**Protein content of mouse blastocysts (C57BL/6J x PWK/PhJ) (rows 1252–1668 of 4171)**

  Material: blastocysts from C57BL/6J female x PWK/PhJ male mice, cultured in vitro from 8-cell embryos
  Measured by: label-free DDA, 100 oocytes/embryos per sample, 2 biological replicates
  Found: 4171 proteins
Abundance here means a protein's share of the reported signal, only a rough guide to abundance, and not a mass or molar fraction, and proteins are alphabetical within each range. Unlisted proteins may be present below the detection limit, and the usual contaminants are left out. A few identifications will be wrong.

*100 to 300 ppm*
symbol	protein name
Alad	Delta-aminolevulinic acid dehydratase
Armc10	Armadillo repeat-containing protein 10
Arpc5l	Actin-related protein 2/3 complex subunit 5-like protein
Atp6v0a4	V-type proton ATPase 116 kDa subunit a 4
Cab39	Calcium-binding protein 39
Cstf2	Cleavage stimulation factor subunit 2
Dbi	Acyl-CoA-binding protein
Ddx42	ATP-dependent RNA helicase DDX42
Dpp3	Dipeptidyl peptidase 3
Esd	S-formylglutathione hydrolase
Fxr2	RNA-binding protein FXR2
Galm	Galactose mutarotase
Gcc2	GRIP and coiled-coil domain-containing protein 2
Gpx1	Glutathione peroxidase 1
Hnrnpll	Heterogeneous nuclear ribonucleoprotein L-like
Khdrbs1	KH domain-containing, RNA-binding, signal transduction-associated protein 1
Las1l	Ribosomal biogenesis protein LAS1L
Mccc2	Methylcrotonoyl-CoA carboxylase beta chain, mitochondrial
Miox	Inositol oxygenase
Mprip	Myosin phosphatase Rho-interacting protein
Ndufb10	NADH dehydrogenase [ubiquinone] 1 beta subcomplex subunit 10
Nol6	Nucleolar protein 6
Npm3	Nucleoplasmin-3
Pdcd6	Programmed cell death protein 6
Polr2b	DNA-directed RNA polymerase II subunit RPB2
Rif1	Telomere-associated protein RIF1
Rpl35a	Large ribosomal subunit protein eL33
Slc25a15	Mitochondrial ornithine transporter 1
Slc44a1	Choline transporter-like protein 1
Snrpf	Small nuclear ribonucleoprotein F
Tes	Testin
Tmed9	Transmembrane emp24 domain-containing protein 9
Tns3	Tensin-3
Tom1	Target of Myb1 membrane trafficking protein
Ubfd1	Ubiquitin domain-containing protein UBFD1
Utp14a	U3 small nucleolar RNA-associated protein 14 homolog A
Vamp8	Vesicle-associated membrane protein 8
Wdr18	WD repeat-containing protein 18

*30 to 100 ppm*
gene name	name
Aaas	Aladin
Aatf	Protein AATF
Acad9	Complex I assembly factor ACAD9, mitochondrial
Acat2	Acetyl-CoA acetyltransferase, cytosolic
Aco1	Cytoplasmic aconitate hydratase
Acot2/Acot1	Acyl-coenzyme A thioesterase 2, mitochondrial
Acot7	Cytosolic acyl coenzyme A thioester hydrolase
Acot9/Acot10	Acyl-coenzyme A thioesterase 9, mitochondrial
Acp1	Low molecular weight phosphotyrosine protein phosphatase
Actr1a	Alpha-centractin
Adpgk	ADP-dependent glucokinase
Adrm1	Proteasomal ubiquitin receptor ADRM1
Aldh1l1	Cytosolic 10-formyltetrahydrofolate dehydrogenase
Amdhd2	N-acetylglucosamine-6-phosphate deacetylase
Ankfy1	Rabankyrin-5
Ap2a1	AP-2 complex subunit alpha-1
Ap3b1	AP-3 complex subunit beta-1
Ap3d1	AP-3 complex subunit delta-1
Aqr	RNA helicase aquarius
Arih1	E3 ubiquitin-protein ligase ARIH1
Arvcf	Splicing regulator ARVCF
Aspscr1	Tether containing UBX domain for GLUT4
Atad1	Outer mitochondrial transmembrane helix translocase
Atl3	Atlastin-3
Atp5mg	ATP synthase F(0) complex subunit g, mitochondrial
Atp5mk	ATP synthase F(0) complex subunit k, mitochondrial
Atp6v1e1	V-type proton ATPase subunit E 1
Atp6v1g1	V-type proton ATPase subunit G 1
Basp1	Brain acid soluble protein 1
Baz1a	Bromodomain adjacent to zinc finger domain protein 1A
Baz1b	Tyrosine-protein kinase BAZ1B
Bcap31	B-cell receptor-associated protein 31
Bcl2l13	Bcl-2-like protein 13
Birc6	Dual E2 ubiquitin-conjugating enzyme/E3 ubiquitin-protein ligase BIRC6
Blmh	Bleomycin hydrolase
Bola2	BolA-like protein 2
Bpnt1	3'(2'),5'-bisphosphate nucleotidase 1
Capn1	Calpain-1 catalytic subunit
Cast	Calpastatin
Cbs	Cystathionine beta-synthase
Ccdc6	Coiled-coil domain-containing protein 6
Chchd6	MICOS complex subunit Mic25
Chmp2a	Charged multivesicular body protein 2a
Ciao1	Probable cytosolic iron-sulfur protein assembly protein CIAO1
Cit	Citron Rho-interacting kinase
Ckap2	Cytoskeleton-associated protein 2
Clic1	Chloride intracellular channel protein 1
Clpp	ATP-dependent Clp protease proteolytic subunit, mitochondrial
Clpx	ATP-dependent clpX-like chaperone, mitochondrial
Cmpk1	UMP-CMP kinase
Cnn2	Calponin-2
Cnot9	CCR4-NOT transcription complex subunit 9
Cnpy2	Protein canopy homolog 2
Copg2	Coatomer subunit gamma-2
Cpne3	Copine-3
Cpsf2	Cleavage and polyadenylation specificity factor subunit 2
Cpsf3	Cleavage and polyadenylation specificity factor subunit 3
Cpsf6	Cleavage and polyadenylation specificity factor subunit 6
Creg1	Protein CREG1
Csnk2a2	Casein kinase II subunit alpha'
Cul3	Cullin-3
Cyc1	Cytochrome c1, heme protein, mitochondrial
Czib	CXXC motif containing zinc binding protein
Dag1	Dystroglycan 1
Dcakd	Dephospho-CoA kinase domain-containing protein
Dctn1	Dynactin subunit 1
Ddx27	Probable ATP-dependent RNA helicase DDX27
Ddx46	Probable ATP-dependent RNA helicase DDX46
Ddx47	Probable ATP-dependent RNA helicase DDX47
Ddx56	Probable ATP-dependent RNA helicase DDX56
Dhfr	Dihydrofolate reductase
Dmgdh	Dimethylglycine dehydrogenase, mitochondrial
Dnajb11	DnaJ homolog subfamily B member 11
Dnajb6	DnaJ homolog subfamily B member 6
Dnajc11	DnaJ homolog subfamily C member 11
Dpy30	Protein dpy-30 homolog
Drg1	Developmentally-regulated GTP-binding protein 1
Dtymk	Thymidylate kinase
Dync1li1	Cytoplasmic dynein 1 light intermediate chain 1
Dynll1	Dynein light chain 1, cytoplasmic
Dynlrb1	Dynein light chain roadblock-type 1
Eed	Polycomb protein EED
Eif1	Eukaryotic translation initiation factor 1
Eif2b2	Translation initiation factor eIF2B subunit beta
Eif2b5	Translation initiation factor eIF2B subunit epsilon
Elac2	Zinc phosphodiesterase ELAC protein 2
Elp1	Elongator complex protein 1
Emc1	ER membrane protein complex subunit 1
Erf	ETS domain-containing transcription factor ERF
Erlin2	Erlin-2
Erp44	Endoplasmic reticulum resident protein 44
Esyt1	Extended synaptotagmin-1
Ezh2	Histone-lysine N-methyltransferase EZH2
Faah	Fatty-acid amide hydrolase 1
Faf1	FAS-associated factor 1
FAM120A	Constitutive coactivator of PPAR-gamma-like protein 1
Fam162a	Protein FAM162A
Fam234a	Protein FAM234A
Fam50a	Protein FAM50A
Fam98b	Protein FAM98B
Fdps	Farnesyl pyrophosphate synthase
Fip1l1	Pre-mRNA 3'-end-processing factor FIP1
Fkbp1a	Peptidyl-prolyl cis-trans isomerase FKBP1A
Fkbp2	Peptidyl-prolyl cis-trans isomerase FKBP2
Fn1	Fibronectin
Fscn1	Fascin
Fsd1	Fibronectin type III and SPRY domain-containing protein 1
Gabpa	GA-binding protein alpha chain
Gatad2a	Transcriptional repressor p66 alpha
Gdi1	Rab GDP dissociation inhibitor alpha
Ggct	Gamma-glutamylcyclotransferase
Gja1	Gap junction alpha-1 protein
Gla	Alpha-galactosidase A
Glb1	Beta-galactosidase
Glg1	Golgi apparatus protein 1
Glipr2	Golgi-associated plant pathogenesis-related protein 1
Gmfb	Glia maturation factor beta
Gnpda2	Glucosamine-6-phosphate deaminase 2
Gnpnat1	Glucosamine 6-phosphate N-acetyltransferase
Golga2	Golgin subfamily A member 2
Gpat3	Glycerol-3-phosphate acyltransferase 3
Gpx4	Phospholipid hydroperoxide glutathione peroxidase GPX4
Gsn	Gelsolin
Gstt2	Glutathione S-transferase theta-2
Hdac2	Histone deacetylase 2
Heatr3	HEAT repeat-containing protein 3
Hectd1	E3 ubiquitin-protein ligase HECTD1
Hgs	Hepatocyte growth factor-regulated tyrosine kinase substrate
Hibch	3-hydroxyisobutyryl-CoA hydrolase, mitochondrial
Hint2	Adenosine 5'-monophosphoramidase HINT2
Hmbs	Porphobilinogen deaminase
Hmgb3	High mobility group protein B3
Hmgn5	High mobility group nucleosome-binding domain-containing protein 5
Hnrnpul1	Heterogeneous nuclear ribonucleoprotein U-like protein 1
Hspbp1	Hsp70-binding protein 1
Htra2	Serine protease HTRA2, mitochondrial
Hypk	Huntingtin-interacting protein K
Iap	IgE-binding protein
Igbp1	Immunoglobulin-binding protein 1
Ik	Protein Red
Ipo4	Importin-4
Isoc1	Isochorismatase domain-containing protein 1
Ist1	IST1 homolog
Itpa	Inosine triphosphate pyrophosphatase
Ivns1abp	Influenza virus NS1A-binding protein homolog
Kdm1a	Lysine-specific histone demethylase 1A
Klf5	Krueppel-like factor 5
Kpna3	Importin subunit alpha-4
Lactb	Serine beta-lactamase-like protein LACTB, mitochondrial
Lama5	Laminin subunit alpha-5
Lamp2	Lysosome-associated membrane glycoprotein 2
Lamtor3	Ragulator complex protein LAMTOR3
Larp1	La-related protein 1
Leo1	RNA polymerase-associated protein LEO1
Lig3	DNA ligase 3
Llgl2	LLGL scribble cell polarity complex component 2
Lsm12	Protein LSM12
Lsm3	U6 snRNA-associated Sm-like protein LSm3
Luc7l3	Luc7-like protein 3
Lypla1	Acyl-protein thioesterase 1
Lyplal1	Lysophospholipase-like protein 1
Manf	Mesencephalic astrocyte-derived neurotrophic factor
Map2k2	Dual specificity mitogen-activated protein kinase kinase 2
Mapre2	Microtubule-associated protein RP/EB family member 2
Me1	NADP-dependent malic enzyme
Mfn1	Mitofusin-1
Micu2	Calcium uptake protein 2, mitochondrial
Mkrn1	E3 ubiquitin-protein ligase makorin-1
Mphosph10	U3 small nucleolar ribonucleoprotein protein MPP10
Mri1	Methylthioribose-1-phosphate isomerase
Mrps22	Small ribosomal subunit protein mS22
Mrto4	mRNA turnover protein 4 homolog
Mt2	Metallothionein-2
Mta3	Metastasis-associated protein MTA3
Mtap	S-methyl-5'-thioadenosine phosphorylase
Mtatp8	ATP synthase F(0) complex subunit 8
Mtch2	Mitochondrial carrier homolog 2
Mtdh	Protein LYRIC
Mthfd1l	Monofunctional C1-tetrahydrofolate synthase, mitochondrial
Mtmr14	Phosphatidylinositol-3,5-bisphosphate 3-phosphatase MTMR14
Mtx1	Metaxin-1
Mycbp	c-Myc-binding protein
Naa10	N-alpha-acetyltransferase 10
Naalad2	N-acetylated-alpha-linked acidic dipeptidase 2
Nadk2	NAD kinase 2, mitochondrial
Nae1	NEDD8-activating enzyme E1 regulatory subunit
Ncapd2	Condensin complex subunit 1
Ndc1	Nucleoporin NDC1
Ndufa9	NADH dehydrogenase [ubiquinone] 1 alpha subcomplex subunit 9, mitochondrial
Ndufab1	Acyl carrier protein, mitochondrial
Ndufs3	NADH dehydrogenase [ubiquinone] iron-sulfur protein 3, mitochondrial
Ndufs6	NADH dehydrogenase [ubiquinone] iron-sulfur protein 6, mitochondrial
Ndufv2	NADH dehydrogenase [ubiquinone] flavoprotein 2, mitochondrial
Nedd4l	E3 ubiquitin-protein ligase NEDD4-like
Nfu1	NFU1 iron-sulfur cluster scaffold homolog, mitochondrial
Nhp2	H/ACA ribonucleoprotein complex subunit 2
Nit2	Omega-amidase NIT2
Nln	Neurolysin, mitochondrial
Nlrp9a	NACHT, LRR and PYD domains-containing protein 9A
Nt5dc1	5'-nucleotidase domain-containing protein 1
Nucb1	Nucleobindin-1
Nup35	Nucleoporin NUP35
Nup43	Nucleoporin Nup43
Nup54	Nuclear pore complex protein Nup54
Nvl	Nuclear valosin-containing protein-like
Oas1d	Inactive 2'-5'-oligoadenylate synthase 1D
Osbpl8	Oxysterol-binding protein-related protein 8
Oxsr1	Serine/threonine-protein kinase OSR1
Paf1	RNA polymerase II-associated factor 1 homolog
Pafah1b3	Platelet-activating factor acetylhydrolase IB subunit alpha1
Pam16	Mitochondrial import inner membrane translocase subunit TIM16
Parl	Presenilin-associated rhomboid-like protein, mitochondrial
Pawr	PRKC apoptosis WT1 regulator protein
Pccb	Propionyl-CoA carboxylase beta chain, mitochondrial
Pdhx	Pyruvate dehydrogenase protein X component, mitochondrial
Pds5a	Sister chromatid cohesion protein PDS5 homolog A
Pes1	Pescadillo homolog
Pfdn1	Prefoldin subunit 1
Pfdn5	Prefoldin subunit 5
Pgam5	Serine/threonine-protein phosphatase PGAM5, mitochondrial
Pgp	Glycerol-3-phosphate phosphatase
Pgrmc1	Membrane-associated progesterone receptor component 1
Pin1	Peptidyl-prolyl cis-trans isomerase NIMA-interacting 1
Pin4	Peptidyl-prolyl cis-trans isomerase NIMA-interacting 4
Pip4k2c	Phosphatidylinositol 5-phosphate 4-kinase type-2 gamma
Pitpna	Phosphatidylinositol transfer protein alpha isoform
Pitpnb	Phosphatidylinositol transfer protein beta isoform
Plin2	Perilipin-2
Plrg1	Pleiotropic regulator 1
Plxnb2	Plexin-B2
Pnkp	Bifunctional polynucleotide phosphatase/kinase
Pnp	Purine nucleoside phosphorylase
Poldip3	Polymerase delta-interacting protein 3
Polr1a	DNA-directed RNA polymerase I subunit RPA1
Polr1c	DNA-directed RNA polymerases I and III subunit RPAC1
Polr2c	DNA-directed RNA polymerase II subunit RPB3
Polr2g	DNA-directed RNA polymerase II subunit RPB7
Por	NADPH--cytochrome P450 reductase
Ppfibp2	Liprin-beta-2
Ppil1	Peptidyl-prolyl cis-trans isomerase-like 1
Ppp1cb	Serine/threonine-protein phosphatase PP1-beta catalytic subunit
Ppp1cc	Serine/threonine-protein phosphatase PP1-gamma catalytic subunit
Ppp1r12a	Protein phosphatase 1 regulatory subunit 12A
Ppp2r2a	Serine/threonine-protein phosphatase 2A 55 kDa regulatory subunit B alpha isoform
Ppp4c	Serine/threonine-protein phosphatase 4 catalytic subunit
Ppp5c	Serine/threonine-protein phosphatase 5
Prkar2a	cAMP-dependent protein kinase type II-alpha regulatory subunit
Prmt5	Protein arginine N-methyltransferase 5
Prpf31	U4/U6 small nuclear ribonucleoprotein Prp31
Prpf4	U4/U6 small nuclear ribonucleoprotein Prp4
Prpsap1	Phosphoribosyl pyrophosphate synthase-associated protein 1
Psip1	PC4 and SFRS1-interacting protein
Psmd9	26S proteasome non-ATPase regulatory subunit 9
Ptcd3	Small ribosomal subunit protein mS39
Ptpn11	Tyrosine-protein phosphatase non-receptor type 11
Purb	Transcriptional regulator protein Pur-beta
Pwp1	Periodic tryptophan protein 1 homolog
Pycard	Apoptosis-associated speck-like protein containing a CARD
Qki	KH domain-containing RNA-binding protein QKI
Rab9a	Ras-related protein Rab-9A
Rad21	Double-strand-break repair protein rad21 homolog
Rai14	Ankycorbin
Ranbp3	Ran-binding protein 3
Raver1	Ribonucleoprotein PTB-binding 1
Rbm17	Splicing factor 45
Rbm3	RNA-binding protein 3
Rfc3	Replication factor C subunit 3
Rfk	Riboflavin kinase
Rnh1	Ribonuclease inhibitor
Rnps1	RNA-binding protein with serine-rich domain 1
Rpap3	RNA polymerase II-associated protein 3
Rpe	Ribulose-phosphate 3-epimerase
Rprd1b	Regulation of nuclear pre-mRNA domain-containing protein 1B
Rras2	Ras-related protein R-Ras2
Rrp1	Ribosomal RNA processing protein 1 homolog A
Rrp7a	Ribosomal RNA-processing protein 7 homolog A
S100a11	Protein S100-A11
Sar1b	Small COPII coat GTPase SAR1B
Sart1	U4/U6.U5 tri-snRNP-associated protein 1
Sbds	Ribosome maturation protein SBDS
Scamp3	Secretory carrier-associated membrane protein 3
Scarb2	Lysosome membrane protein 2
Scpep1	Retinoid-inducible serine carboxypeptidase
Sec61a1	Protein transport protein Sec61 subunit alpha isoform 1
Sec61b	Protein transport protein Sec61 subunit beta
Septin8	Septin-8
Sf3b4	Splicing factor 3B subunit 4
Sf3b6	Splicing factor 3B subunit 6
Sgta	Small glutamine-rich tetratricopeptide repeat-containing protein alpha
Slc12a7	Solute carrier family 12 member 7
Slc25a10	Mitochondrial dicarboxylate carrier
Slc25a13	Electrogenic aspartate/glutamate antiporter SLC25A13, mitochondrial
Slc39a4	Zinc transporter ZIP4
Slc44a4	Choline transporter-like protein 4
Slc5a11	Sodium/myo-inositol cotransporter 2
Slc5a6	Sodium-dependent multivitamin transporter
Slc6a8	Sodium- and chloride-dependent creatine transporter 1
Smarca4	SWI/SNF-related matrix-associated actin-dependent regulator of chromatin subfamily A member 4
Smarcad1	SWI/SNF-related matrix-associated actin-dependent regulator of chromatin subfamily A containing DEAD/H box 1
Smc4	Structural maintenance of chromosomes protein 4
Smpd1	Sphingomyelin phosphodiesterase
Smpdl3a	Cyclic GMP-AMP phosphodiesterase SMPDL3A
Sms	Spermine synthase
Smu1	WD40 repeat-containing protein SMU1
Snap23	Synaptosomal-associated protein 23
Snrpb2	U2 small nuclear ribonucleoprotein B''
Snw1	SNW domain-containing protein 1
Snx6	Sorting nexin-6
Snx9	Sorting nexin-9
Spns1	Protein spinster homolog 1
Srp68	Signal recognition particle subunit SRP68
Srpk1	SRSF protein kinase 1
Srsf10	Serine/arginine-rich splicing factor 10
Ssbp1	Single-stranded DNA-binding protein, mitochondrial
Ssr1	Translocon-associated protein subunit alpha
St14	Suppressor of tumorigenicity 14 protein homolog
Stard10	START domain-containing protein 10
Supt6h	Transcription elongation factor SPT6
Supv3l1	ATP-dependent RNA helicase SUPV3L1, mitochondrial
Sympk	Symplekin
Sypl1	Synaptophysin-like protein 1
Tbca	Tubulin-specific chaperone A
Tbcb	Tubulin-folding cofactor B
Tbl1xr1	F-box-like/WD repeat-containing protein TBL1XR1
Tbrg4	FAST kinase domain-containing protein 4
Tcerg1	Transcription elongation regulator 1
Tet2	Methylcytosine dioxygenase TET2
Thumpd1	THUMP domain-containing protein 1
Tial1	Nucleolysin TIAR
Timm9	Mitochondrial import inner membrane translocase subunit Tim9
Tm9sf2	Transmembrane 9 superfamily member 2
Tm9sf4	Transmembrane 9 superfamily member 4
Tnpo3	Transportin-3
Tollip	Toll-interacting protein
Tomm22	Mitochondrial import receptor subunit TOM22 homolog
Tpmt	Thiopurine S-methyltransferase
Trim33	E3 ubiquitin-protein ligase TRIM33
Trip13	Pachytene checkpoint protein 2 homolog
Trnt1	CCA tRNA nucleotidyltransferase 1, mitochondrial
Tsc22d1	TSC22 domain family protein 1
Ttll12	Tubulin--tyrosine ligase-like protein 12
Ttn	Titin
Tuba3a	Tubulin alpha-3 chain
Twf1	Twinfilin-1
Txndc17	Thioredoxin domain-containing protein 17
Tyms	Thymidylate synthase
Uap1l1	UDP-N-acetylhexosamine pyrophosphorylase-like protein 1
Uba3	NEDD8-activating enzyme E1 catalytic subunit
Ube2d3	Ubiquitin-conjugating enzyme E2 D3
Ube2o	(E3-independent) E2 ubiquitin-conjugating enzyme UBE2O
Ube4b	Ubiquitin conjugation factor E4 B
Ubxn4	UBX domain-containing protein 4
Ufd1	Ubiquitin recognition factor in ER-associated degradation protein 1
Ufm1	Ubiquitin-fold modifier 1
Unc45a	Protein unc-45 homolog A
Usp10	Ubiquitin carboxyl-terminal hydrolase 10
Usp15	Ubiquitin carboxyl-terminal hydrolase 15
Usp19	Ubiquitin carboxyl-terminal hydrolase 19
Utp15	U3 small nucleolar RNA-associated protein 15 homolog
Utp20	Small subunit processome component 20 homolog
Vac14	Protein VAC14 homolog
Vamp3	Vesicle-associated membrane protein 3
Vbp1	Prefoldin subunit 3
Vps29	Vacuolar protein sorting-associated protein 29
Vps4b	Vacuolar protein sorting-associated protein 4B
Vrk1	Serine/threonine-protein kinase VRK1
Wapl	Wings apart-like protein homolog
Wasl	Actin nucleation-promoting factor WASL
Wdr43	WD repeat-containing protein 43
Wdr75	WD repeat-containing protein 75
Wdr82	WD repeat-containing protein 82
Wipi2	WD repeat domain phosphoinositide-interacting protein 2
Wnk2	Serine/threonine-protein kinase WNK2
Ythdf2	YTH domain-containing family protein 2
Ythdf3	YTH domain-containing family protein 3
Zcchc8	Zinc finger CCHC domain-containing protein 8
Zmpste24	CAAX prenyl protease 1 homolog
Znf638	Zinc finger protein 638
Zw10	Centromere/kinetochore protein zw10 homolog